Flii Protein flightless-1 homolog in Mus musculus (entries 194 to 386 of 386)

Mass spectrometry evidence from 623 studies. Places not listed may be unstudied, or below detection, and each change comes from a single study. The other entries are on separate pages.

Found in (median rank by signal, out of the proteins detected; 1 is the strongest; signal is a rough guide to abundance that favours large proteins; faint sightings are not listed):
intestine	no. 2000 of 6000 (4 studies, 820 to 3800)
muscle	no. 1500 of 3500 (2 studies, 1500 to 1600)
mast cells	no. 2100 of 6600 (1 study)
neocortex	no. 1900 of 5100 (1 study)
2-cell embryo	no. 1000 of 1500 (1 study)
kidney cortex	no. 1100 of 1800 (1 study)
liver	no. 1900 of 5200 (68 studies, middle half 1400 to 2500)
glomerulus	no. 1700 of 4200 (5 studies, 1000 to 2200)
hematopoietic progenitor cells	no. 2200 of 6600 (1 study)
cortical thymic epithelial cells	no. 1400 of 2900 (1 study)
thymus	no. 2400 of 7800 (3 studies, 1300 to 2600)
kidney	no. 2100 of 5800 (19 studies, middle half 1700 to 2800)
activated T cells	no. 1300 of 2300 (1 study)
Pfa1 cells	no. 1700 of 4100 (1 study)
splenic red pulp macrophages	no. 2200 of 6400 (1 study)
neural stem cells	no. 1800 of 4000 (3 studies, 1400 to 2100)
lymph node fibroblastic reticular cells	no. 1500 of 2800 (1 study)
right atrium	no. 2100 of 5500 (2 studies, 1700 to 2500)
quadriceps muscle	no. 1900 of 4700 (2 studies, 1600 to 2300)
hepatoma cells	no. 2600 of 8600 (1 study)
brain	no. 2200 of 5900 (30 studies, middle half 1800 to 2900)
pancreas	no. 2400 of 7000 (3 studies, 670 to 2800)
stomach	no. 2500 of 7700 (3 studies, 1700 to 2800)
forepaw	no. 1700 of 3500 (1 study)
muscle-tendon junction	no. 1700 of 3400 (1 study)
prefrontal cortex	no. 2200 of 5600 (4 studies, 910 to 2800)
cerebral cortex	no. 2400 of 6700 (8 studies, middle half 2000 to 3400)
Neuro-2a cells	no. 2500 of 7200 (2 studies, 2300 to 2700)
intestinal crypts	no. 1800 of 3800 (2 studies, 1800 to 1900)
mIMCD-3 cells	no. 2100 of 5100 (2 studies, 980 to 3200)
forearm bone	no. 2400 of 6400 (1 study)
tibialis anterior muscle	no. 1600 of 3000 (1 study)
left atrium	no. 2200 of 5300 (2 studies, 1900 to 2500)
cecal submucosal edema	no. 1400 of 2100 (1 study)
ovary	no. 2500 of 6900 (2 studies, 1600 to 3400)
neuroblastoma tumor	no. 2800 of 8200 (2 studies, 2600 to 2900)
cortical GFP-negative cells	no. 1900 of 3900 (2 studies, 1600 to 2200)
cerebral microvessels	no. 1500 of 2300 (1 study)
pancreatic cancer organoids	no. 2200 of 5100 (1 study)
marginal zone B cells	no. 2200 of 4900 (1 study)
splenic marginal zone B cells	no. 2200 of 4900 (1 study)
pelvis	no. 2400 of 6100 (1 study)
gastruloids	no. 2200 of 5000 (1 study)
gonadal adipose tissue	no. 2500 of 6400 (1 study)
blood plasma	no. 1500 of 2400 (1 study)
ventral tegmental area	no. 1800 of 3200 (1 study)
back skin	no. 1900 of 3600 (1 study)
epididymal white adipose tissue	no. 2400 of 5500 (4 studies, 2000 to 2800)
peritoneal macrophages	no. 2700 of 6800 (1 study)
lens	no. 1800 of 3100 (2 studies)
primary neurons	no. 3100 of 9200 (1 study)
olfactory bulb	no. 2300 of 5200 (2 studies, 2000 to 2700)
soleus muscle	no. 2300 of 4900 (4 studies, 1600 to 2700)
reticulocytes	no. 1600 of 2500 (1 study)
calvaria	no. 2300 of 4600 (1 study)
testis	no. 2800 of 7200 (5 studies, 1900 to 4300)
gastrocnemius muscle	no. 2100 of 4000 (2 studies, 1700 to 2500)
3T3-L1 adipocytes	no. 1800 of 3000 (1 study)
dentate gyrus	no. 2300 of 4700 (1 study)
cortico-hippocampal neurons	no. 2100 of 3800 (1 study)
skin	no. 1800 of 2700 (3 studies, 1400 to 2400)
frontal cortex	no. 2500 of 5400 (2 studies, 2400 to 2600)
femur	no. 2700 of 6200 (1 study)
subcutaneous white adipose tissue	no. 2700 of 6100 (3 studies, 2600 to 2800)
cultured hippocampal neurons	no. 2300 of 4400 (1 study)
embryonic cerebral cortex	no. 2800 of 6200 (2 studies, 1700 to 3900)
hippocampus	no. 2500 of 5000 (24 studies, middle half 2000 to 2700)
primary hepatocytes	no. 2500 of 4900 (2 studies, 2100 to 2900)
brain endothelial cells	no. 2700 of 5500 (3 studies, 780 to 2700)
left ventricle	no. 2500 of 4800 (5 studies, 1400 to 3300)
spermatocytes	no. 3000 of 7000 (1 study)
Y1 cells	no. 2100 of 3400 (1 study)
pre-B cells	no. 2000 of 3000 (2 studies)
cerebellum	no. 2900 of 6300 (6 studies, 1900 to 3700)
GT1-7 cells	no. 2300 of 3700 (1 study)
embryonic stem cells	no. 2800 of 5400 (18 studies, middle half 2200 to 3100)
right ventricle	no. 2700 of 4900 (3 studies, 2000 to 2900)
neural retina	no. 3000 of 6200 (2 studies, 2700 to 3400)
brown adipose tissue	no. 3000 of 6000 (4 studies, 960 to 3600)
fetal liver HSPCs	no. 2400 of 3800 (1 study)
microglia	no. 3000 of 6000 (9 studies, middle half 2100 to 3400)
striatum	no. 3100 of 6100 (6 studies, 1200 to 3500)
adipose tissue	no. 3300 of 6500 (1 study)
midbrain	no. 2900 of 5100 (1 study)
hypothalamus	no. 3300 of 6300 (5 studies, 2700 to 4400)
pluripotent stem cells	no. 3500 of 7000 (1 study)
circle of Willis	no. 2700 of 4000 (1 study)
retina	no. 3500 of 6700 (4 studies, 2500 to 5400)
Paneth cells	no. 2900 of 4600 (1 study)
Paneth cells (Mus musculus with Salmonella enterica)	no. 3000 of 4600 (1 study)
kidney tubules	no. 3600 of 6100 (2 studies, 3500 to 3600)
pancreatic epithelial cells	no. 3400 of 5400 (1 study)
CGR8 cells	no. 3600 of 6000 (1 study)
MIN6 cells	no. 4500 of 8300 (1 study)
mammary xenograft tumor (Homo sapiens with Mus musculus)	no. 5600 of 8300 (1 study)

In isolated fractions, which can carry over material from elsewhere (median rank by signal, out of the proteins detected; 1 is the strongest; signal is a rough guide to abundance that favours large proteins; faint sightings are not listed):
MH-S cells, extracellular vesicles	no. 390 of 4300 (1 study)
bone marrow-derived dendritic cells, phagosomes	no. 320 of 2300 (1 study)
embryonic fibroblasts, membranes	no. 420 of 3700 (1 study)
pancreas, extracellular matrix-enriched fraction	no. 250 of 1200 (1 study)
C2C12 cells, cytoplasm	no. 670 of 6900 (1 study)
spinal cord, insoluble fraction	no. 500 of 3800 (1 study)
macrophages, ribosomes	no. 350 of 1400 (1 study)
primary myoblasts, cytoplasm	no. 610 of 3800 (1 study)
bone marrow, cytoplasm	no. 860 of 7300 (1 study)
bone marrow-derived macrophages, culture medium	no. 360 of 1200 (1 study)
heart, membranes	no. 740 of 4900 (1 study)
hippocampus, synaptosomes	no. 800 of 5000 (1 study)
9091 pancreatic cancer cells, culture medium	no. 610 of 2700 (1 study)
iKras PDAC cells, OOPS organic phase	no. 640 of 2800 (1 study)
hepatic stellate cells, cytosol	no. 720 of 3100 (1 study)
pancreatic cancer cells, culture medium	no. 740 of 2800 (1 study)
mesothelial cells, cytosol	no. 910 of 4200 (1 study)
bone marrow neutrophils, neutrophil extracellular traps	no. 1000 of 4600 (1 study)
cerebral cortex, synaptoneurosomes	no. 1400 of 8600 (1 study)
C2C12 cells, nucleus	no. 1200 of 5800 (1 study)
small intestinal epithelial cells, cytosol	no. 1200 of 4900 (1 study)
brain endothelial cells, extracellular vesicles	no. 1200 of 4900 (1 study)
liver, post-nuclear supernatant	no. 1100 of 3800 (1 study)
bone marrow neutrophils, neutrophil extracellular traps (Mus musculus with SFTS virus)	no. 1200 of 4200 (1 study)
bone marrow, membranes	no. 1800 of 8500 (1 study)
lung, nuclear extract	no. 1800 of 7400 (1 study)
liver, cytoplasm	no. 1700 of 6600 (1 study)

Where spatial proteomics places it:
actin-binding proteins	cortical neurons, primary neurons
cytoplasm	liver

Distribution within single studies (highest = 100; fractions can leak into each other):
right atrium 100, left atrium 92, right ventricle 59, left ventricle 35
lung 100, spleen 91, thymus 78
cultured microglia 100, BV-2 cells 65, microglia 18
lung 100, bone marrow 59, small intestine 57, spleen 54, down to heart 21
sciatic nerve 100, dorsal spinal cord 85, paw skin 73, dorsal root ganglion 50
fractions of 4T1 cells: large extracellular vesicles 100, 2800 g pellet 67, blebbisomes 66, small extracellular vesicles 63, down to motile vesicles 19

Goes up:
blastocyst vs full-grown oocyte — blastocysts from C57BL/6J female x PWK/PhJ male mice, cultured in vitro from 8-cell embryos vs full-grown oocytes of C57BL/6J female mice — 2x (n=2)
72 h of epiblast-like cell induction vs untreated — mouse embryonic stem cells (E14TG2a) differentiated towards epiblast-like cells — 1.5x (n=4)
8 weeks high-fat diet vs 8 weeks regular chow — epididymal visceral white adipose tissue of mice — 3.7x (n=5)
4 weeks high-fat diet then 4 weeks chow vs 8 weeks regular chow — epididymal visceral white adipose tissue of mice — 3.9x (n=5)
120 h vs 0 h — mouse embryonic stem cell-derived gastruloids — 1.5x (n=3)
medium from Atg7 knockout adipocytes vs medium from wild type adipocytes, both on high-fat diet — medium conditioned for 24 h by gonadal white adipose tissue adipocytes from high-fat-diet-fed mice — 2.2x (n=4)
day 4 neutrophils vs day 0 progenitors, control cells — neutrophils differentiated from mouse Hoxb8 cells for 4 days vs mouse Hoxb8 cell-derived progenitors, before differentiation — 3x (n=3)
Pam3CSK4 (100 ng/mL, 6 h) vs untreated — immortalized bone-marrow-derived macrophages from mice — 1.6x (n=3)
Pam3CSK4 priming then transfected Kdo2-lipid A vs untreated — immortalized bone-marrow-derived macrophages from mice — 1.6x (n=3)
unilateral ureteral obstruction vs sham operation — kidney of adult mice — 7.5x (n=5)
ischemia-reperfusion injury vs sham, both on control diet — kidney of male mice — 1.6x (n=3)
hepatocyte-specific Atg7 knockout vs control — cytoplasmic fraction of livers from 3-month-old C57BL/6 mice — 1.9x
hepatocyte Atg7 knockout with p62 S351A vs control — cytoplasmic fraction of livers from 3-month-old C57BL/6 mice — 1.7x
postnatal day 5 vs day 2 — oocytes isolated from mouse ovaries — 2.9x (n=6)
24 h 2D culture of primary hepatocytes vs whole liver — primary hepatocytes isolated from liver of adult male C57BL/6NTac mice and 2D-cultured vs liver of adult male C57BL/6NTac mice — 2.2x (n=8)
Pkp2 conditional knockout vs control — right ventricle of mice — 1.6x (n=5)
4 weeks vs 1 week of age — spleen of C57BL/6J mice — 1.6x (n=10)
activated (CD11a-positive) vs control (CD11a-negative) CD4+ T cells, in wild-type mice — flow-sorted splenic CD4+ T cells from Plasmodium chabaudi-infected mice at day 6 of infection — 1.8x (n=3)
high-fat diet vs control diet — visceral white adipose tissue of adult male C57BL/6 mice — 1.6x (n=6)
high-fat diet in low responders vs control diet — visceral white adipose tissue of adult male C57BL/6 mice — 1.6x (n=6)

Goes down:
trametinib plus nintedanib (3 days) vs untreated — secreted proteins in concentrated culture supernatant of mouse 9091 pancreatic cancer cells — 1.7x (n=3)
high-fat diet vs normal chow diet — aorta arch of adult male Ldlr-/- mice — 2x (n=5)
day 3 vs day 0 of reprogramming, wild-type — mouse embryonic fibroblasts and early iPSC colonies during reprogramming with Yamanaka factors — 1.6x (n=3)
high-fat diet-induced obesity vs chow-fed control — inguinal white adipose tissue of adult male C57BL/6J mice — 1.7x (n=5)
postnatal day 15 vs day 10 — oocytes isolated from mouse ovaries — 1.7x (n=6)
p300/CBP double knockout (day 5) vs wild type — tibialis anterior skeletal muscle of adult mice — 1.3x (n=3)

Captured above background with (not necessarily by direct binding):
GFP-Eps8 pull-down vs GFP alone, both untreated — anti-GFP pull-downs from mouse CAD cells — quantified only in Eps8 untreated (n=5)
GFP-Eps8 pull-down vs GFP alone, both treated with 50 µM CK-666 for 1 h — anti-GFP pull-downs from mouse CAD cells — quantified only in Eps8 CK-666 (n=5)
Zbtb2-FLAG pull-down vs untagged wild-type control pull-down — anti-FLAG pull-downs from nuclear lysates of mouse E14 embryonic stem cells grown in serum-LIF for 48 h — 27x (n=3)
HDAC6 pull-down in wild-type vs HDAC6 knockout cells, both treated with MG132 — anti-HDAC6 pull-downs from mouse fibroblast cells — 7.6x (n=3)
CLOCK pull-down vs IgG control, ZT4 — chromatin immunoprecipitates from formaldehyde-crosslinked kidney of C57BL/6N mice — 3.3x (n=4)
TRF2 ChIP vs IgG ChIP — ChIP pull-downs of crosslinked chromatin from mouse liver — 2.7x (n=4)
3XFLAG-YAP pull-down vs 3XFLAG-Ruby pull-down — anti-FLAG pull-downs from conditionally immortalized mouse podocytes (hsMPs) expressing 3XFLAG-tagged protein — quantified only in YAP bait (n=5)
3XFLAG-TAZ pull-down vs 3XFLAG-Ruby pull-down — anti-FLAG pull-downs from conditionally immortalized mouse podocytes (hsMPs) expressing 3XFLAG-tagged protein — quantified only in TAZ bait (n=5)
R3 peptide pull-down vs A3 control peptide pull-down — pull-downs with biotinylated peptides from sciatic nerve axoplasm of mice — 11x (n=3)
R4 peptide pull-down vs N4 control peptide pull-down — pull-downs with biotinylated peptides from sciatic nerve axoplasm of mice — quantified only in R4 peptide (n=3)

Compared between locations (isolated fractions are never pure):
MoVes vs small EVs — extracellular vesicles from mouse 4T1 breast cancer cells — 2.7x lower (n=3)
MoVes vs large EVs — extracellular vesicles from mouse 4T1 breast cancer cells — 5.5x lower (n=3)
isolated brain endothelial cells vs full brain tissue — Mus musculus — 1.6x higher (n=4)
GFP-positive interneurons vs GFP-negative cells, both sham — Mus musculus — 4x higher (n=6)
dorsal spinal cord vs dorsal root ganglia — Mus musculus — 1.7x higher (n=6)
kidney vs liver, ZT4 — Mus musculus nuclear extract — 1.8x lower (n=3)
kidney vs liver, ZT7 — Mus musculus nuclear extract — 1.8x lower (n=3)
abscess vs cortex, 4 days post infection — Mus musculus — 3.8x higher (n=3)
left atrium vs left ventricle — heart tissue of mice — 2.5x higher (n=3)
liver vs brain — Mus musculus — 1.4x higher (n=2)
lung vs kidney — Mus musculus — quantified only in lung (n=3)
lung vs liver, ZT7 — Mus musculus nuclear extract — 1.8x higher (n=3)
lung vs liver, ZT10 — Mus musculus nuclear extract — 2.2x higher (n=3)
nucleus vs cytosol — mouse neural stem cells — 1.8x lower (n=4)
sorted mast cells vs total peritoneal exudate cells — Mus musculus — 1.9x higher (n=6)
right atrium vs right ventricle — heart tissue of mice — 1.7x higher (n=3)
TIS vs parental cell lysate — Mus musculus T-cell blasts — 1.8x lower (n=3)
exosomes vs parental cell lysate — Mus musculus T-cell blasts — 4.8x lower (n=3)
TIS vs parental cell lysate — Mus musculus T-cell blasts — 2.6x lower (n=3)

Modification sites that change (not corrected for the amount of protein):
S436 phosphorylation (Q9JJ28): dexamethasone vs untreated, both unstimulated — mouse 3T3-L1 adipocytes differentiated in culture — 6.9x lower (n=4)
S436 phosphorylation (Q9JJ28): JAK2 V617F vs wild-type JAK2, both untreated — mouse Ba/F3 pro-B cells expressing JAK2 — 3.8x lower (n=4)
S436 phosphorylation (Q9JJ28): 72 h of epiblast-like cell induction vs untreated — mouse embryonic stem cells (E14TG2a) differentiated towards epiblast-like cells — 4.3x higher (n=4)
S436 phosphorylation (Q9JJ28): 1-NM-PP1 vs DMSO pretreatment, both with 4OHT induction — Erk1-knockout, Erk2-null mouse embryonic stem cells expressing analogue-sensitive Erk2 Q103A and inducible cRAF-ErT2 — 2.1x lower (n=3)
S436 phosphorylation (Q9JJ28): 450 mOsm/l medium vs 350 mOsm/l control, both at 37 °C — quiescent primary lung fibroblasts from mice, grown to confluence in culture — 1.9x higher (n=2)
S436 phosphorylation (Q9JJ28): day 3 vs day 1 after plating, Erk1 R84H — mouse NIH3T3 cell clones stably expressing human Erk1 — 4.5x lower (n=3)
S436 phosphorylation (Q9JJ28): BVD-523 vs no inhibitor, Erk1 R84S, day 3 — mouse NIH3T3 cell clones stably expressing human Erk1 — 2.8x lower (n=3)
S436 phosphorylation (Q9JJ28): Fgfr2 lacking exon 18 vs full-length Fgfr2 — mouse NMuMG mammary epithelial cells stably expressing the indicated construct — 1.5x higher (n=4)